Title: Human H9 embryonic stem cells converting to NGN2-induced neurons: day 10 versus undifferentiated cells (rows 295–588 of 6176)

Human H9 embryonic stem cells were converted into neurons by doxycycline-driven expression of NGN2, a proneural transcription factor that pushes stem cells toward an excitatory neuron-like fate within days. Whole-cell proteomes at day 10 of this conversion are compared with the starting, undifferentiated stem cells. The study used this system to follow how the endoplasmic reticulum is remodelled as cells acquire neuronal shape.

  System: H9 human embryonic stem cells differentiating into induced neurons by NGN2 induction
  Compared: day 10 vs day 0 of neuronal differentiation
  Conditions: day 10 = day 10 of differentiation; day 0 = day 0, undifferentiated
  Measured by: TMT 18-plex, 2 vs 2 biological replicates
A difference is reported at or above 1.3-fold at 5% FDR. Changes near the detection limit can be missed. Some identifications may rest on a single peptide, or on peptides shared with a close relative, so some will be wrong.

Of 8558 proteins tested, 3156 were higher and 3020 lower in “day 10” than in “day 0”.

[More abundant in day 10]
  ARSD, Arylsulfatase D  13x, 2/2 agree
  SLC44A5, Choline transporter-like protein 5  13x, 2/2 agree
  INPP1, Inositol polyphosphate 1-phosphatase  13x, 2/2 agree
  TRIM9, E3 ubiquitin-protein ligase TRIM9  13x, 2/2 agree
  CCDC92, Coiled-coil domain-containing protein 92  13x, 2/2 agree
  OTC, Ornithine transcarbamylase, mitochondrial  12x, 2/2 agree
  DISP2, Protein dispatched homolog 2  12x, 2/2 agree
  DCHS1, Protocadherin-16  12x, 2/2 agree
  HRC, Sarcoplasmic reticulum histidine-rich calcium-binding protein  12x, 2/2 agree
  EFNA5, Ephrin-A5  12x, 2/2 agree
  CSMD1, CUB and sushi domain-containing protein 1  12x, 2/2 agree
  MXRA7, Matrix-remodeling-associated protein 7  12x, 2/2 agree
  ATP8A1, Phospholipid-transporting ATPase IA  12x, 2/2 agree
  ATP1A3, Sodium/potassium-transporting ATPase subunit alpha-3  12x, 2/2 agree
  MTCL3, Microtubule cross-linking factor 3  12x, 2/2 agree
  NR2F1, COUP transcription factor 1  12x, 2/2 agree
  VASH1, Tubulinyl-Tyr carboxypeptidase 1  12x, 2/2 agree
  SNCG, Gamma-synuclein  12x, 2/2 agree
  ATP9A, Probable phospholipid-transporting ATPase IIA  12x, 2/2 agree
  SPTBN2, Spectrin beta chain, non-erythrocytic 2  12x, 2/2 agree
  SLC1A4, Neutral amino acid transporter A  12x, 2/2 agree
  ALDH1A1, Aldehyde dehydrogenase 1A1  12x, 2/2 agree
  CYP7B1, Cytochrome P450 7B1  12x, 2/2 agree
  DR1, Protein Dr1  12x, 2/2 agree
  ONECUT1, Hepatocyte nuclear factor 6  12x, 2/2 agree
  SCD5, Stearoyl-CoA desaturase 5  12x, 2/2 agree
  PROS1, Vitamin K-dependent protein S  12x, 2/2 agree
  NAP1L5, Nucleosome assembly protein 1-like 5  12x, 2/2 agree
  GNAZ, Guanine nucleotide-binding protein G(z) subunit alpha  12x, 2/2 agree
  AKR1C1, Aldo-keto reductase family 1 member C1  11x, 2/2 agree
  CDH10, Cadherin-10  11x, 2/2 agree
  SRGAP3, SLIT-ROBO Rho GTPase-activating protein 3  11x, 2/2 agree
  SIPA1L2, Signal-induced proliferation-associated 1-like protein 2  11x, 2/2 agree
  CCDC88B, Coiled-coil domain-containing protein 88B  11x, 2/2 agree
  PRAF2, PRA1 family protein 2  11x, 2/2 agree
  GABBR1, Gamma-aminobutyric acid type B receptor subunit 1  11x, 2/2 agree
  PDE1A, Dual specificity calcium/calmodulin-dependent 3',5'-cyclic nucleotide phosphodiesterase 1A  11x, 2/2 agree
  TMOD2, Tropomodulin-2  11x, 2/2 agree
  CNTN1, Contactin-1  11x, 2/2 agree
  CES2, Cocaine esterase  11x, 2/2 agree
  TPPP, Tubulin polymerization-promoting protein  11x, 2/2 agree
  IGDCC4, Immunoglobulin superfamily DCC subclass member 4  11x, 2/2 agree
  SLC22A15, Solute carrier family 22 member 15  11x, 2/2 agree
  EBF2, Transcription factor COE2  11x, 2/2 agree
  BHMT, Betaine--homocysteine S-methyltransferase 1  11x, 2/2 agree
  SCRN3, Secernin-3  11x, 2/2 agree
  RUNDC3A, RUN domain-containing protein 3A  11x, 2/2 agree
  GSTA4, Glutathione S-transferase A4  11x, 2/2 agree
  CLDN5, Claudin-5  11x, 2/2 agree
  SORCS2, VPS10 domain-containing receptor SorCS2  11x, 2/2 agree
  MAP6, Microtubule-associated protein 6  11x, 2/2 agree
  IGFBPL1, Insulin-like growth factor-binding protein-like 1  11x, 2/2 agree
  CNTNAP2, Contactin-associated protein-like 2  11x, 2/2 agree
  TP53I11, Tumor protein p53-inducible protein 11  11x, 2/2 agree
  NRXN2, Neurexin-2  11x, 2/2 agree
  ATAT1, Alpha-tubulin N-acetyltransferase 1  11x, 2/2 agree
  GRIK2, Glutamate receptor ionotropic, kainate 2  11x, 2/2 agree
  PBLD, Phenazine biosynthesis-like domain-containing protein  11x, 2/2 agree
  PCDH19, Protocadherin-19  10x, 2/2 agree
  ZBTB41, Zinc finger and BTB domain-containing protein 41  10x, 2/2 agree
  PHC2, Polyhomeotic-like protein 2  10x, 2/2 agree
  CORO2B, Coronin-2B  10x, 2/2 agree
  TRAF3, TNF receptor-associated factor 3  10x, 2/2 agree
  SHANK3, SH3 and multiple ankyrin repeat domains protein 3  10x, 2/2 agree
  FAM200B, Protein FAM200B  10x, 2/2 agree
  SUSD2, Sushi domain-containing protein 2  10x, 2/2 agree
  CD99L2, CD99 antigen-like protein 2  10x, 2/2 agree
  AMH, Muellerian-inhibiting factor  10x, 2/2 agree
  DYNC1I1, Cytoplasmic dynein 1 intermediate chain 1  10x, 2/2 agree
  ATP1B2, Sodium/potassium-transporting ATPase subunit beta-2  10x, 2/2 agree
  TMEM132C, Transmembrane protein 132C  10x, 2/2 agree
  EPB41L3, Band 4.1-like protein 3  10x, 2/2 agree
  SDSL, Serine dehydratase-like  10x, 2/2 agree
  POLR3GL, DNA-directed RNA polymerase III subunit RPC7-like  9.9x, 2/2 agree
  SLC44A3, Choline transporter-like protein 3  9.9x, 2/2 agree
  PPP2R5B, Serine/threonine-protein phosphatase 2A 56 kDa regulatory subunit beta isoform  9.9x, 2/2 agree
  ANO8, Anoctamin-8  9.8x, 2/2 agree
  CA4, Carbonic anhydrase 4  9.7x, 2/2 agree
  LAMA1, Laminin subunit alpha-1  9.7x, 2/2 agree
  HSPA4L, Heat shock 70 kDa protein 4L  9.7x, 2/2 agree
  PARP6, Protein mono-ADP-ribosyltransferase PARP6  9.6x, 2/2 agree
  PRKCE, Protein kinase C epsilon type  9.6x, 2/2 agree
  RFTN2, Raftlin-2  9.6x, 2/2 agree
  DCC, Netrin receptor DCC  9.6x, 2/2 agree
  STBD1, Starch-binding domain-containing protein 1  9.5x, 2/2 agree
  SETD7, Histone-lysine N-methyltransferase SETD7  9.4x, 2/2 agree
  CNRIP1, CB1 cannabinoid receptor-interacting protein 1  9.4x, 2/2 agree
  FZD1, Frizzled-1  9.4x, 2/2 agree
  PALM, Paralemmin-1  9.3x, 2/2 agree
  THSD7B, Thrombospondin type-1 domain-containing protein 7B  9.3x, 2/2 agree
  PPP1R1A, Protein phosphatase 1 regulatory subunit 1A  9.3x, 2/2 agree
  KLHDC8A, Kelch domain-containing protein 8A  9.2x, 2/2 agree
  CADPS, Calcium-dependent secretion activator 1  9.2x, 2/2 agree
  LRFN1, Leucine-rich repeat and fibronectin type III domain-containing protein 1  9.2x, 2/2 agree
  AMIGO1, Amphoterin-induced protein 1  9.2x, 2/2 agree
  CCNY, Cyclin-Y  9.1x, 2/2 agree
  ACAP3, Arf-GAP with coiled-coil, ANK repeat and PH domain-containing protein 3  9.1x, 2/2 agree
  ABHD6, Monoacylglycerol lipase ABHD6  9.1x, 2/2 agree
  ASIC1, Acid-sensing ion channel 1  9.1x, 2/2 agree
  PLXNA2, Plexin-A2  9.1x, 2/2 agree
  NCAM1, Neural cell adhesion molecule 1  9.1x, 2/2 agree
  BMP1, Bone morphogenetic protein 1  9x, 2/2 agree
  PPP1R14A, Protein phosphatase 1 regulatory subunit 14A  9x, 2/2 agree
  DNM3, Dynamin-3  9x, 2/2 agree
  STX1B, Syntaxin-1B  8.9x, 2/2 agree
  PURA, Transcriptional activator protein Pur-alpha  8.9x, 2/2 agree
  NEUROD4, Neurogenic differentiation factor 4  8.9x, 2/2 agree
  TUBB3, Tubulin beta-3 chain  8.9x, 2/2 agree
  PRTG, Protogenin  8.9x, 2/2 agree
  PREX1, Phosphatidylinositol 3,4,5-trisphosphate-dependent Rac exchanger 1 protein  8.8x, 2/2 agree
  LYST, Lysosomal-trafficking regulator  8.8x, 2/2 agree
  AKT3, RAC-gamma serine/threonine-protein kinase  8.8x, 2/2 agree
  ARHGEF25, Rho guanine nucleotide exchange factor 25  8.7x, 2/2 agree
  TMEM120B, Transmembrane protein 120B  8.7x, 2/2 agree
  MAP2, Microtubule-associated protein 2  8.7x, 2/2 agree
  ABAT, 4-aminobutyrate aminotransferase, mitochondrial  8.7x, 2/2 agree
  RTN1, Reticulon-1  8.6x, 2/2 agree
  H1-0, Histone H1.0  8.6x, 2/2 agree
  GLIPR2, Golgi-associated plant pathogenesis-related protein 1  8.5x, 2/2 agree
  DPYSL4, Dihydropyrimidinase-related protein 4  8.5x, 2/2 agree
  TGFB1, Transforming growth factor beta-1 proprotein  8.5x, 2/2 agree
  SARM1, NAD(+) hydrolase SARM1  8.4x, 2/2 agree
  MAB21L1, Putative nucleotidyltransferase MAB21L1  8.3x, 2/2 agree
  CELF4, CUGBP Elav-like family member 4  8.3x, 2/2 agree
  SYNJ1, Synaptojanin-1  8.3x, 2/2 agree
  NFASC, Neurofascin  8.3x, 2/2 agree
  FIGN, Fidgetin  8.2x, 2/2 agree
  GAP43, Neuromodulin  8.2x, 2/2 agree
  RTN4RL2, Reticulon-4 receptor-like 2  8.1x, 2/2 agree
  SOX6, Transcription factor SOX-6  8x, 2/2 agree
  ZNF385A, Zinc finger protein 385A  8x, 2/2 agree
  PCDHGB6, Protocadherin gamma-B6  8x, 2/2 agree
  SNAP25, Synaptosomal-associated protein 25  8x, 2/2 agree
  EPM2AIP1, EPM2A-interacting protein 1  8x, 2/2 agree
  ITGA9, Integrin alpha-9  8x, 2/2 agree
  LRCH2, Leucine-rich repeat and calponin homology domain-containing protein 2  8x, 2/2 agree
  C2CD2L, Phospholipid transfer protein C2CD2L  8x, 2/2 agree
  DNAJC6, Auxilin  7.9x, 2/2 agree
  FAM219A, Protein FAM219A  7.9x, 2/2 agree
  MAPK8IP3, C-Jun-amino-terminal kinase-interacting protein 3  7.9x, 2/2 agree
  TOM1L2, TOM1-like protein 2  7.9x, 2/2 agree
  AFAP1, Actin filament-associated protein 1  7.9x, 2/2 agree
  CD47, Leukocyte surface antigen CD47  7.9x, 2/2 agree
  TMTC2, Protein O-mannosyl-transferase TMTC2  7.9x, 2/2 agree
  CORO1C, Coronin-1C  7.8x, 2/2 agree
  SLC36A1, Proton-coupled amino acid transporter 1  7.8x, 2/2 agree
  IGFBP3, Insulin-like growth factor-binding protein 3  7.8x, 2/2 agree

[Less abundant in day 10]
  SLFN13, Schlafen family member 13  10x, 2/2 agree
  GPATCH4, G patch domain-containing protein 4  10x, 2/2 agree
  KIF1C, Kinesin-like protein KIF1C  10x, 2/2 agree
  ARFIP1, Arfaptin-1  10x, 2/2 agree
  HTATIP2, Protein HTATIP2  10x, 2/2 agree
  CDC42BPG, Serine/threonine-protein kinase MRCK gamma  10x, 2/2 agree
  UPP1, Uridine phosphorylase 1  10x, 2/2 agree
  SNAP23, Synaptosomal-associated protein 23  9.9x, 2/2 agree
  MAP3K6, Mitogen-activated protein kinase kinase kinase 6  9.9x, 2/2 agree
  HDAC7, Histone deacetylase 7  9.9x, 2/2 agree
  TNK1, Non-receptor tyrosine-protein kinase TNK1  9.8x, 2/2 agree
  GAL3ST3, Galactose-3-O-sulfotransferase 3  9.8x, 2/2 agree
  PACSIN1, Protein kinase C and casein kinase substrate in neurons protein 1  9.8x, 2/2 agree
  PCDH1, Protocadherin-1  9.7x, 2/2 agree
  STXBP2, Syntaxin-binding protein 2  9.4x, 2/2 agree
  FAR2, Fatty acyl-CoA reductase 2  9.3x, 2/2 agree
  KDF1, Keratinocyte differentiation factor 1  9.2x, 2/2 agree
  WDR75, WD repeat-containing protein 75  9x, 2/2 agree
  SH3D19, SH3 domain-containing protein 19  8.9x, 2/2 agree
  HOOK1, Protein Hook homolog 1  8.8x, 2/2 agree
  TK1, Thymidine kinase, cytosolic  8.8x, 2/2 agree
  CDCP1, CUB domain-containing protein 1  8.8x, 2/2 agree
  ITM2C, Integral membrane protein 2C  8.7x, 2/2 agree
  PPRC1, Peroxisome proliferator-activated receptor gamma coactivator-related protein 1  8.7x, 2/2 agree
  SLC2A3, Solute carrier family 2, facilitated glucose transporter member 3  8.7x, 2/2 agree
  ST14, Suppressor of tumorigenicity 14 protein  8.7x, 2/2 agree
  NAGS, N-acetylglutamate synthase, mitochondrial  8.6x, 2/2 agree
  KIF20B, Kinesin-like protein KIF20B  8.5x, 2/2 agree
  SALL4, Sal-like protein 4  8.5x, 2/2 agree
  LSR, Lipolysis-stimulated lipoprotein receptor  8.5x, 2/2 agree
  ESPL1, Separin  8.5x, 2/2 agree
  SYDE1, Rho GTPase-activating protein SYDE1  8.5x, 2/2 agree
  PCSK9, Proprotein convertase subtilisin/kexin type 9  8.4x, 2/2 agree
  CAPG, Macrophage-capping protein  8.4x, 2/2 agree
  CDON, Cell adhesion molecule-related/down-regulated by oncogenes  8.4x, 2/2 agree
  PTPRZ1, Receptor-type tyrosine-protein phosphatase zeta  8.3x, 2/2 agree
  MIS18BP1, Mis18-binding protein 1  8.3x, 2/2 agree
  EPPK1, Epiplakin  8.3x, 2/2 agree
  CARMIL1, F-actin-uncapping protein LRRC16A  8.3x, 2/2 agree
  HPDL, 4-hydroxyphenylpyruvate dioxygenase-like protein  8.3x, 2/2 agree
  SLC27A2, Long-chain fatty acid transport protein 2  8.2x, 2/2 agree
  CDCA7L, Cell division cycle-associated 7-like protein  8.2x, 2/2 agree
  IMPA2, Inositol monophosphatase 2  8.1x, 2/2 agree
  DGKK, Diacylglycerol kinase kappa  8.1x, 2/2 agree
  CA14, Carbonic anhydrase 14  8x, 2/2 agree
  WWTR1, WW domain-containing transcription regulator protein 1  7.8x, 2/2 agree
  COL14A1, Collagen alpha-1(XIV) chain  7.8x, 2/2 agree
  NHERF2, Na(+)/H(+) exchange regulatory cofactor NHE-RF2  7.8x, 2/2 agree
  TOP2A, DNA topoisomerase 2-alpha  7.8x, 2/2 agree
  PTPN14, Tyrosine-protein phosphatase non-receptor type 14  7.7x, 2/2 agree
  PSRC1, Proline/serine-rich coiled-coil protein 1  7.7x, 2/2 agree
  RHPN2, Rhophilin-2  7.7x, 2/2 agree
  TJP2, Tight junction protein 2  7.7x, 2/2 agree
  C12orf60, Uncharacterized protein C12orf60  7.6x, 2/2 agree
  FLT1, Vascular endothelial growth factor receptor 1  7.6x, 2/2 agree
  CASP8, Caspase-8  7.5x, 2/2 agree
  ARHGAP27, Rho GTPase-activating protein 27  7.5x, 2/2 agree
  JPH1, Junctophilin-1  7.5x, 2/2 agree
  CD109, CD109 antigen  7.4x, 2/2 agree
  FKBP11, Peptidyl-prolyl cis-trans isomerase FKBP11  7.4x, 2/2 agree
  MOCOS, Molybdenum cofactor sulfurase  7.4x, 2/2 agree
  MDN1, Midasin  7.4x, 2/2 agree
  AURKA, Aurora kinase A  7.4x, 2/2 agree
  FHOD1, FH1/FH2 domain-containing protein 1  7.4x, 2/2 agree
  DEPDC1B, DEP domain-containing protein 1B  7.4x, 2/2 agree
  HELLS, Lymphoid-specific helicase  7.4x, 2/2 agree
  POLR1G, DNA-directed RNA polymerase I subunit RPA34  7.4x, 2/2 agree
  CCDC61, Centrosomal protein CCDC61  7.3x, 2/2 agree
  SLC39A14, Metal cation symporter ZIP14  7.3x, 2/2 agree
  AEBP1, Adipocyte enhancer-binding protein 1  7.3x, 2/2 agree
  FADS3, Fatty acid desaturase 3  7.3x, 2/2 agree
  KLHL4, Kelch-like protein 4  7.2x, 2/2 agree
  RHBDF2, Inactive rhomboid protein 2  7.2x, 2/2 agree
  PLEKHH1, Pleckstrin homology domain-containing family H member 1  7.2x, 2/2 agree
  TNFAIP2, Tumor necrosis factor alpha-induced protein 2  7.1x, 2/2 agree
  NOTCH3, Neurogenic locus notch homolog protein 3  7.1x, 2/2 agree
  CNKSR1, Connector enhancer of kinase suppressor of ras 1  7.1x, 2/2 agree
  PCDH18, Protocadherin-18  7.1x, 2/2 agree
  RIF1, Telomere-associated protein RIF1  7.1x, 2/2 agree
  FLNA, Filamin-A  7x, 2/2 agree
  FGF2, Fibroblast growth factor 2  7x, 2/2 agree
  HEATR1, HEAT repeat-containing protein 1  7x, 2/2 agree
  SEPTIN10, Septin-10  7x, 2/2 agree
  CDK18, Cyclin-dependent kinase 18  7x, 2/2 agree
  GRHL2, Grainyhead-like protein 2 homolog  6.9x, 2/2 agree
  CBS, Cystathionine beta-synthase  6.9x, 2/2 agree
  CA2, Carbonic anhydrase 2  6.9x, 2/2 agree
  MKI67, Proliferation marker protein Ki-67  6.8x, 2/2 agree
  NBEAL2, Neurobeachin-like protein 2  6.8x, 2/2 agree
  GALNT7, N-acetylgalactosaminyltransferase 7  6.8x, 2/2 agree
  CDCA5, Sororin  6.8x, 2/2 agree
  LDB2, LIM domain-binding protein 2  6.8x, 2/2 agree
  RBM47, RNA-binding protein 47  6.8x, 2/2 agree
  CNN2, Calponin-2  6.8x, 2/2 agree
  PLK1, Serine/threonine-protein kinase PLK1  6.7x, 2/2 agree
  SOCS1, Suppressor of cytokine signaling 1  6.7x, 2/2 agree
  BUB1, Mitotic checkpoint serine/threonine-protein kinase BUB1  6.7x, 2/2 agree
  WWC2, Protein WWC2  6.6x, 2/2 agree
  NFAT5, Nuclear factor of activated T-cells 5  6.6x, 2/2 agree
  ZNF217, Zinc finger protein 217  6.6x, 2/2 agree
  AGMAT, Guanidino acid hydrolase, mitochondrial  6.5x, 2/2 agree
  APOBEC3C, DNA dC->dU-editing enzyme APOBEC-3C  6.5x, 2/2 agree
  PARP8, Protein mono-ADP-ribosyltransferase PARP8  6.5x, 2/2 agree
  QPCT, Glutaminyl-peptide cyclotransferase  6.5x, 2/2 agree
  PINX1, PIN2/TERF1-interacting telomerase inhibitor 1  6.5x, 2/2 agree
  PHC1, Polyhomeotic-like protein 1  6.5x, 2/2 agree
  SLC38A5, Sodium-coupled neutral amino acid transporter 5  6.4x, 2/2 agree
  STK26, Serine/threonine-protein kinase 26  6.4x, 2/2 agree
  BUB1B, Mitotic checkpoint serine/threonine-protein kinase BUB1 beta  6.4x, 2/2 agree
  ANKRD10, Ankyrin repeat domain-containing protein 10  6.4x, 2/2 agree
  IFI30, Gamma-interferon-inducible lysosomal thiol reductase  6.4x, 2/2 agree
  THBS1, Thrombospondin-1  6.3x, 2/2 agree
  ESPN, Espin  6.3x, 2/2 agree
  DDX21, Nucleolar RNA helicase 2  6.3x, 2/2 agree
  PPM1H, Protein phosphatase 1H  6.3x, 2/2 agree
  STEAP3, Metalloreductase STEAP3  6.3x, 2/2 agree
  ANXA2, Annexin A2  6.3x, 2/2 agree
  SLC1A5, Neutral amino acid transporter B(0)  6.3x, 2/2 agree
  TCOF1, Treacle protein  6.3x, 2/2 agree
  TTLL4, Tubulin monoglutamylase TTLL4  6.3x, 2/2 agree
  PLCB3, 1-phosphatidylinositol 4,5-bisphosphate phosphodiesterase beta-3  6.2x, 2/2 agree
  CDC20, Cell division cycle protein 20 homolog  6.2x, 2/2 agree
  ZC3HAV1, Zinc finger CCCH-type antiviral protein 1  6.2x, 2/2 agree
  USP36, Ubiquitin carboxyl-terminal hydrolase 36  6.2x, 2/2 agree
  HLA-C, HLA class I histocompatibility antigen, C alpha chain  6.2x, 2/2 agree
  TTK, Dual specificity protein kinase TTK  6.1x, 2/2 agree
  P3H2, Prolyl 3-hydroxylase 2  6.1x, 2/2 agree
  PKP2, Plakophilin-2  6.1x, 2/2 agree
  NLGN4X, Neuroligin-4, X-linked  6.1x, 2/2 agree
  CCNB1, G2/mitotic-specific cyclin-B1  6.1x, 2/2 agree
  SLC38A4, Sodium-coupled neutral amino acid transporter 4  6.1x, 2/2 agree
  C1orf226, Uncharacterized protein C1orf226  6.1x, 2/2 agree
  SOX2, Transcription factor SOX-2  6.1x, 2/2 agree
  LAMC3, Laminin subunit gamma-3  6x, 2/2 agree
  SLC5A3, Sodium/myo-inositol cotransporter  6x, 2/2 agree
  DOCK2, Dedicator of cytokinesis protein 2  6x, 2/2 agree
  TTYH1, Protein tweety homolog 1  6x, 2/2 agree
  CRABP1, Cellular retinoic acid-binding protein 1  6x, 2/2 agree
  RNF138, E3 ubiquitin-protein ligase RNF138  6x, 2/2 agree
  ABCF1, ATP-binding cassette sub-family F member 1  6x, 2/2 agree
  PFKP, ATP-dependent 6-phosphofructokinase, platelet type  6x, 2/2 agree
  AFAP1L2, Actin filament-associated protein 1-like 2  6x, 2/2 agree
  NOA1, Nitric oxide-associated protein 1  6x, 2/2 agree
  GPC4, Glypican-4  5.9x, 2/2 agree
  VIL1, Villin-1  5.9x, 2/2 agree
  NOLC1, Nucleolar and coiled-body phosphoprotein 1  5.9x, 2/2 agree
  POLRMT, DNA-directed RNA polymerase, mitochondrial  5.9x, 2/2 agree